## Protein abundance in untreated human U-2 OS osteosarcoma cells (rows 1–248 of 4964)

U-2 OS is a widely used human osteosarcoma cell line grown as adherent cultures. Here whole-cell lysates of untreated cells, collected at the start of an interferon-gamma time course, were digested and measured by label-free mass spectrometry. Protein amounts were estimated by intensity-based absolute quantification, which approximates relative molar abundance.

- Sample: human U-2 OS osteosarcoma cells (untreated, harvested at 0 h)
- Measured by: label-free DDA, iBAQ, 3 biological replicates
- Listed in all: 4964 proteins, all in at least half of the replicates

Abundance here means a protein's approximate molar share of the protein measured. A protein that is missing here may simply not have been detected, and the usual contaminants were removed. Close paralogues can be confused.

| rank | gene name | description | share (ppm) |
| --- | --- | --- | --- |
| 1 | H4C1 | Histone H4 | 77000 |
| 2 | H2AC20/H2AC18 | Histone H2A type 2-C | 39000 |
| 3 | ACTG1 | Actin, cytoplasmic 2 | 34000 |
| 4 | H2BC13/H2BC14/H2BC15/… | Histone H2B type 1-L | 21000 |
| 5 | GAPDH | Glyceraldehyde-3-phosphate dehydrogenase | 21000 |
| 6 | VIM | Vimentin | 13000 |
| 7 | EEF1A1/EEF1A1P5 | Elongation factor 1-alpha 1 | 12000 |
| 8 | H3C1/H3-4/H3-5 | Histone H3.1 | 9700 |
| 9 | H1-4/H1-3 | Histone H1.4 | 9200 |
| 10 | NPM1 | Nucleophosmin | 7800 |
| 11 | TUBA1B | Tubulin alpha-1B chain | 7600 |
| 12 | PKM | Pyruvate kinase PKM | 7200 |
| 13 | TUBB2B/TUBB2A | Tubulin beta-2B chain | 6500 |
| 14 | RPLP2 | Large ribosomal subunit protein P2 | 6300 |
| 15 | ANXA2/ANXA2P2 | Annexin A2 | 6200 |
| 16 | PPIA | Peptidyl-prolyl cis-trans isomerase A | 5300 |
| 17 | DHRS2 | Dehydrogenase/reductase SDR family member 2, mitochondrial | 5200 |
| 18 | CFL1 | Cofilin-1 | 5100 |
| 19 | HSPE1 | 10 kDa heat shock protein, mitochondrial | 5000 |
| 20 | TPI1 | Triosephosphate isomerase | 4900 |
| 21 | HSPA8 | Heat shock cognate 71 kDa protein | 4700 |
| 22 | HSP90AB1 | Heat shock protein HSP 90-beta | 4600 |
| 23 | RPLP1 | Large ribosomal subunit protein P1 | 4500 |
| 24 | HSPD1 | 60 kDa heat shock protein, mitochondrial | 4500 |
| 25 | LGALS1 | Galectin-1 | 4400 |
| 26 | HNRNPA2B1 | Heterogeneous nuclear ribonucleoproteins A2/B1 | 4400 |
| 27 | ENO1 | Alpha-enolase | 4100 |
| 28 | HSPB1 | Heat shock protein beta-1 | 4100 |
| 29 | PRDX1 | Peroxiredoxin-1 | 4100 |
| 30 | PPIB | Peptidyl-prolyl cis-trans isomerase B | 4000 |
| 31 | HNRNPA1/HNRNPA1L2 | Heterogeneous nuclear ribonucleoprotein A1 | 3900 |
| 32 | HNRNPK | Heterogeneous nuclear ribonucleoprotein K | 3600 |
| 33 | RPS7 | Small ribosomal subunit protein eS7 | 3400 |
| 34 | H2AX | Histone H2AX | 3300 |
| 35 | H2AZ2/H2AZ1 | Histone H2A.V | 3100 |
| 36 | LDHB | L-lactate dehydrogenase B chain | 3100 |
| 37 | NME2 | Nucleoside diphosphate kinase B | 3000 |
| 38 | PFN1 | Profilin-1 | 2900 |
| 39 | SERPINH1 | Serpin H1 | 2800 |
| 40 | RPS20 | Small ribosomal subunit protein uS10 | 2700 |
| 41 | CALR | Calreticulin | 2600 |
| 42 | RPS12 | Small ribosomal subunit protein eS12 | 2500 |
| 43 | TAGLN2 | Transgelin-2 | 2500 |
| 44 | ACTA1/ACTC1/ACTG2/… | Actin, alpha skeletal muscle | 2500 |
| 45 | RPS17 | Small ribosomal subunit protein eS17 | 2400 |
| 46 | ATP5F1B | ATP synthase F(1) complex subunit beta, mitochondrial | 2400 |
| 47 | YWHAZ | 14-3-3 protein zeta/delta | 2400 |
| 48 | RPS14 | Small ribosomal subunit protein uS11 | 2400 |
| 49 | PDIA6 | Protein disulfide-isomerase A6 | 2300 |
| 50 | RPL23 | Large ribosomal subunit protein uL14 | 2300 |
| 51 | TUBB4B | Tubulin beta-4B chain | 2200 |
| 52 | ALDOA | Fructose-bisphosphate aldolase A | 2200 |
| 53 | LDHA | L-lactate dehydrogenase A chain | 2200 |
| 54 | HMGB1 | High mobility group protein B1 | 2200 |
| 55 | RPS27A/UBA52/UBB/… | Ubiquitin-ribosomal protein eS31 fusion protein | 2200 |
| 56 | PTBP1 | Polypyrimidine tract-binding protein 1 | 2100 |
| 57 | CALM3/CALM2/CALM1 | Calmodulin-3 | 2100 |
| 58 | SNRPD1 | Small nuclear ribonucleoprotein Sm D1 | 2100 |
| 59 | RPL7 | Large ribosomal subunit protein uL30 | 2000 |
| 60 | SET | Protein SET | 2000 |
| 61 | MDH2 | Malate dehydrogenase, mitochondrial | 2000 |
| 62 | RPL30 | Large ribosomal subunit protein eL30 | 2000 |
| 63 | EEF1G | Elongation factor 1-gamma | 2000 |
| 64 | YWHAE | 14-3-3 protein epsilon | 2000 |
| 65 | VDAC1 | Non-selective voltage-gated ion channel VDAC1 | 1900 |
| 66 | H2BC21/H2BC3/H2BC17/… | Histone H2B type 2-E | 1900 |
| 67 | RPLP0/RPLP0P6 | Large ribosomal subunit protein uL10 | 1900 |
| 68 | RPL7A | Large ribosomal subunit protein eL8 | 1900 |
| 69 | HNRNPD | Heterogeneous nuclear ribonucleoprotein D0 | 1800 |
| 70 | P4HB | Protein disulfide-isomerase | 1800 |
| 71 | PTMA | Prothymosin alpha | 1800 |
| 72 | HNRNPC | Heterogeneous nuclear ribonucleoproteins C1/C2 | 1800 |
| 73 | RPSA | Small ribosomal subunit protein uS2 | 1800 |
| 74 | RPL8 | Large ribosomal subunit protein uL2 | 1800 |
| 75 | RPS3 | Small ribosomal subunit protein uS3 | 1800 |
| 76 | PDIA3 | Protein disulfide-isomerase A3 | 1800 |
| 77 | HNRNPA3 | Heterogeneous nuclear ribonucleoprotein A3 | 1800 |
| 78 | RAN | GTP-binding nuclear protein Ran | 1800 |
| 79 | RPL27 | Large ribosomal subunit protein eL27 | 1800 |
| 80 | HSPA5 | Endoplasmic reticulum chaperone BiP | 1800 |
| 81 | RPS8 | Small ribosomal subunit protein eS8 | 1800 |
| 82 | TUBB | Tubulin beta chain | 1800 |
| 83 | ACTN1 | Alpha-actinin-1 | 1800 |
| 84 | GSTP1 | Glutathione S-transferase P | 1800 |
| 85 | HMGA1 | High mobility group protein HMG-I/HMG-Y | 1800 |
| 86 | EIF5A/EIF5AL1 | Eukaryotic translation initiation factor 5A-1 | 1800 |
| 87 | FLNA | Filamin-A | 1800 |
| 88 | H1-2 | Histone H1.2 | 1700 |
| 89 | RPS13 | Small ribosomal subunit protein uS15 | 1700 |
| 90 | EEF1D | Elongation factor 1-delta | 1700 |
| 91 | NONO | Non-POU domain-containing octamer-binding protein | 1700 |
| 92 | PHB1 | Prohibitin 1 | 1700 |
| 93 | SLC25A5 | ADP/ATP translocase 2 | 1700 |
| 94 | S100A10 | Protein S100-A10 | 1600 |
| 95 | RPS4X | Small ribosomal subunit protein eS4, X isoform | 1600 |
| 96 | RPL36 | Large ribosomal subunit protein eL36 | 1600 |
| 97 | HSPA1A/HSPA1B | Heat shock 70 kDa protein 1A | 1600 |
| 98 | EEF2 | Elongation factor 2 | 1600 |
| 99 | RPL22 | Large ribosomal subunit protein eL22 | 1600 |
| 100 | PHB2 | Prohibitin-2 | 1600 |
| 101 | RPS25 | Small ribosomal subunit protein eS25 | 1600 |
| 102 | ERH | Enhancer of rudimentary homolog | 1600 |
| 103 | CSE1L | Exportin-2 | 1600 |
| 104 | HSP90B1 | Endoplasmin | 1600 |
| 105 | PAGE2 | P antigen family member 2 | 1500 |
| 106 | RPL12 | Large ribosomal subunit protein uL11 | 1500 |
| 107 | HNRNPU | Heterogeneous nuclear ribonucleoprotein U | 1500 |
| 108 | VCP | Transitional endoplasmic reticulum ATPase | 1500 |
| 109 | MYL6 | Myosin light polypeptide 6 | 1500 |
| 110 | VDAC2 | Non-selective voltage-gated ion channel VDAC2 | 1500 |
| 111 | ANXA5 | Annexin A5 | 1500 |
| 112 | RPL4 | Large ribosomal subunit protein uL4 | 1500 |
| 113 | HNRNPL | Heterogeneous nuclear ribonucleoprotein L | 1500 |
| 114 | RPS16 | Small ribosomal subunit protein uS9 | 1500 |
| 115 | RPL23A | Large ribosomal subunit protein uL23 | 1500 |
| 116 | RPS11 | Small ribosomal subunit protein uS17 | 1500 |
| 117 | RPS3A | Small ribosomal subunit protein eS1 | 1500 |
| 118 | LMNA | Prelamin-A/C | 1500 |
| 119 | LRRC59 | Leucine-rich repeat-containing protein 59 | 1400 |
| 120 | RACK1 | Small ribosomal subunit protein RACK1 | 1400 |
| 121 | SFPQ | Splicing factor, proline- and glutamine-rich | 1400 |
| 122 | RPL3 | Large ribosomal subunit protein uL3 | 1400 |
| 123 | SPCS1 | Signal peptidase complex subunit 1 | 1400 |
| 124 | RPS26/RPS26P11 | Small ribosomal subunit protein eS26 | 1400 |
| 125 | TMSB4X | Thymosin beta-4 | 1400 |
| 126 | RPL38 | Large ribosomal subunit protein eL38 | 1400 |
| 127 | XRCC6 | X-ray repair cross-complementing protein 6 | 1400 |
| 128 | RPL13 | Large ribosomal subunit protein eL13 | 1400 |
| 129 | RPS5 | Small ribosomal subunit protein uS7 | 1300 |
| 130 | CLTC | Clathrin heavy chain 1 | 1300 |
| 131 | RPL6 | Large ribosomal subunit protein eL6 | 1300 |
| 132 | PGAM1 | Phosphoglycerate mutase 1 | 1300 |
| 133 | RCN1 | Reticulocalbin-1 | 1300 |
| 134 | TUFM | Elongation factor Tu, mitochondrial | 1300 |
| 135 | RPL5 | Large ribosomal subunit protein uL18 | 1300 |
| 136 | RPS18 | Small ribosomal subunit protein uS13 | 1300 |
| 137 | CCT2 | T-complex protein 1 subunit beta | 1300 |
| 138 | ILF2 | Interleukin enhancer-binding factor 2 | 1300 |
| 139 | PCBP1 | Poly(rC)-binding protein 1 | 1300 |
| 140 | ATP5F1A | ATP synthase F(1) complex subunit alpha, mitochondrial | 1300 |
| 141 | BANF1 | Barrier-to-autointegration factor | 1300 |
| 142 | RPL18 | Large ribosomal subunit protein eL18 | 1300 |
| 143 | PGK1 | Phosphoglycerate kinase 1 | 1300 |
| 144 | HSD17B10 | 3-hydroxyacyl-CoA dehydrogenase type-2 | 1300 |
| 145 | RPS27 | Small ribosomal subunit protein eS27 | 1200 |
| 146 | EIF4A1 | Eukaryotic initiation factor 4A-I | 1200 |
| 147 | TPM3 | Tropomyosin alpha-3 chain | 1200 |
| 148 | SNRPD3 | Small nuclear ribonucleoprotein Sm D3 | 1200 |
| 149 | MYL12B/MYL12A | Myosin regulatory light chain 12B | 1200 |
| 150 | PRPF19 | Pre-mRNA-processing factor 19 | 1200 |
| 151 | CCT3 | T-complex protein 1 subunit gamma | 1200 |
| 152 | HNRNPH1 | Heterogeneous nuclear ribonucleoprotein H | 1200 |
| 153 | XRCC5 | X-ray repair cross-complementing protein 5 | 1200 |
| 154 | RPL9 | Large ribosomal subunit protein uL6 | 1200 |
| 155 | HSPA9 | Stress-70 protein, mitochondrial | 1200 |
| 156 | DDX39B | Spliceosome RNA helicase DDX39B | 1200 |
| 157 | RPS2 | Small ribosomal subunit protein uS5 | 1100 |
| 158 | HSP90AA1 | Heat shock protein HSP 90-alpha | 1100 |
| 159 | RPL10A | Large ribosomal subunit protein uL1 | 1100 |
| 160 | PPP1CA | Serine/threonine-protein phosphatase PP1-alpha catalytic subunit | 1100 |
| 161 | RPS24 | Small ribosomal subunit protein eS24 | 1100 |
| 162 | RPS15A | Small ribosomal subunit protein uS8 | 1100 |
| 163 | RPS15 | Small ribosomal subunit protein uS19 | 1100 |
| 164 | YBX3 | Y-box-binding protein 3 | 1100 |
| 165 | RBBP4 | Histone-binding protein RBBP4 | 1100 |
| 166 | IMPDH2 | Inosine-5'-monophosphate dehydrogenase 2 | 1100 |
| 167 | EIF1 | Eukaryotic translation initiation factor 1 | 1100 |
| 168 | CLIC1 | Chloride intracellular channel protein 1 | 1100 |
| 169 | PRDX3 | Thioredoxin-dependent peroxide reductase, mitochondrial | 1100 |
| 170 | RPL17 | Large ribosomal subunit protein uL22 | 1100 |
| 171 | YBX1 | Y-box-binding protein 1 | 1100 |
| 172 | MACROH2A1 | Core histone macro-H2A.1 | 1100 |
| 173 | PRDX5 | Peroxiredoxin-5, mitochondrial | 1100 |
| 174 | ANXA1 | Annexin A1 | 1100 |
| 175 | PLEC | Plectin | 1100 |
| 176 | DDX5 | Probable ATP-dependent RNA helicase DDX5 | 1100 |
| 177 | UBE2L3/UBE2L5 | Ubiquitin-conjugating enzyme E2 L3 | 1100 |
| 178 | SRSF7 | Serine/arginine-rich splicing factor 7 | 1000 |
| 179 | TKT | Transketolase | 1000 |
| 180 | HNRNPF | Heterogeneous nuclear ribonucleoprotein F | 1000 |
| 181 | CS | Citrate synthase, mitochondrial | 1000 |
| 182 | RPL35 | Large ribosomal subunit protein uL29 | 1000 |
| 183 | CCT5 | T-complex protein 1 subunit epsilon | 1000 |
| 184 | GANAB | Neutral alpha-glucosidase AB | 1000 |
| 185 | AHCY | Adenosylhomocysteinase | 1000 |
| 186 | RPN2 | Dolichyl-diphosphooligosaccharide--protein glycosyltransferase subunit 2 | 1000 |
| 187 | RPS19 | Small ribosomal subunit protein eS19 | 1000 |
| 188 | RPL31 | Large ribosomal subunit protein eL31 | 1000 |
| 189 | RPL32 | Large ribosomal subunit protein eL32 | 1000 |
| 190 | NPC2 | NPC intracellular cholesterol transporter 2 | 990 |
| 191 | BTF3 | Transcription factor BTF3 | 980 |
| 192 | RPL15 | Large ribosomal subunit protein eL15 | 980 |
| 193 | TCP1 | T-complex protein 1 subunit alpha | 980 |
| 194 | RPS28 | Small ribosomal subunit protein eS28 | 970 |
| 195 | NCL | Nucleolin | 970 |
| 196 | TUBB8 | Tubulin beta-8 chain | 970 |
| 197 | MATR3 | Matrin-3 | 960 |
| 198 | DYNLL2 | Dynein light chain 2, cytoplasmic | 940 |
| 199 | EEF1B2 | Elongation factor 1-beta | 940 |
| 200 | RPS9 | Small ribosomal subunit protein uS4 | 940 |
| 201 | FUS | RNA-binding protein FUS | 930 |
| 202 | YWHAQ | 14-3-3 protein theta | 930 |
| 203 | ERP29 | Endoplasmic reticulum resident protein 29 | 930 |
| 204 | CCT4 | T-complex protein 1 subunit delta | 920 |
| 205 | CD59 | CD59 glycoprotein | 910 |
| 206 | NAP1L1 | Nucleosome assembly protein 1-like 1 | 910 |
| 207 | RPL27A | Large ribosomal subunit protein uL15 | 900 |
| 208 | KPNB1 | Importin subunit beta-1 | 900 |
| 209 | PRDX6 | Peroxiredoxin-6 | 890 |
| 210 | CCT8 | T-complex protein 1 subunit theta | 890 |
| 211 | SNRPD2 | Small nuclear ribonucleoprotein Sm D2 | 880 |
| 212 | CTSB | Cathepsin B | 880 |
| 213 | PCNA | Proliferating cell nuclear antigen | 870 |
| 214 | H1-1 | Histone H1.1 | 860 |
| 215 | SNRPE | Small nuclear ribonucleoprotein E | 860 |
| 216 | CYB5R3 | NADH-cytochrome b5 reductase 3 | 850 |
| 217 | S100A11 | Protein S100-A11 | 850 |
| 218 | CHCHD2/CHCHD2P9 | Coiled-coil-helix-coiled-coil-helix domain-containing protein 2 | 850 |
| 219 | PGRMC1 | Membrane-associated progesterone receptor component 1 | 850 |
| 220 | C1QBP | Complement component 1 Q subcomponent-binding protein, mitochondrial | 840 |
| 221 | HADHA | Trifunctional enzyme subunit alpha, mitochondrial | 840 |
| 222 | NACA | Nascent polypeptide-associated complex subunit alpha | 840 |
| 223 | RPL24 | Large ribosomal subunit protein eL24 | 840 |
| 224 | CDC42 | Cell division control protein 42 homolog | 820 |
| 225 | MYH9 | Myosin-9 | 820 |
| 226 | DHX9 | ATP-dependent RNA helicase A | 820 |
| 227 | EIF6 | Eukaryotic translation initiation factor 6 | 810 |
| 228 | PA2G4 | Proliferation-associated protein 2G4 | 810 |
| 229 | SLC3A2 | Amino acid transporter heavy chain SLC3A2 | 800 |
| 230 | H1-0 | Histone H1.0 | 800 |
| 231 | SOD1 | Superoxide dismutase [Cu-Zn] | 800 |
| 232 | CSTB | Cystatin-B | 800 |
| 233 | PARK7 | Parkinson disease protein 7 | 800 |
| 234 | FKBP4 | Peptidyl-prolyl cis-trans isomerase FKBP4 | 790 |
| 235 | DBI | Acyl-CoA-binding protein | 790 |
| 236 | LMNB1 | Lamin-B1 | 790 |
| 237 | SNRPF | Small nuclear ribonucleoprotein F | 790 |
| 238 | RPL37A | Large ribosomal subunit protein eL43 | 780 |
| 239 | RPL21 | Large ribosomal subunit protein eL21 | 780 |
| 240 | CCT6A | T-complex protein 1 subunit zeta | 770 |
| 241 | DDOST | Dolichyl-diphosphooligosaccharide--protein glycosyltransferase 48 kDa subunit | 770 |
| 242 | RPL11 | Large ribosomal subunit protein uL5 | 770 |
| 243 | HNRNPM | Heterogeneous nuclear ribonucleoprotein M | 760 |
| 244 | UBE2I | SUMO-conjugating enzyme UBC9 | 760 |
| 245 | EIF2S1 | Eukaryotic translation initiation factor 2 subunit 1 | 760 |
| 246 | FSCN1 | Fascin | 760 |
| 247 | RPS10/RPS10P5 | Small ribosomal subunit protein eS10 | 750 |
| 248 | CBX3 | Chromobox protein homolog 3 | 750 |

Core histones, cytoplasmic actin, GAPDH and translation elongation factor 1-alpha lead the list, as expected for a proliferating cell line. Vimentin ranks very high, in keeping with the mesenchymal character of osteosarcoma cells. The mitochondrial reductase DHRS2 also ranks unusually high for a metabolic enzyme.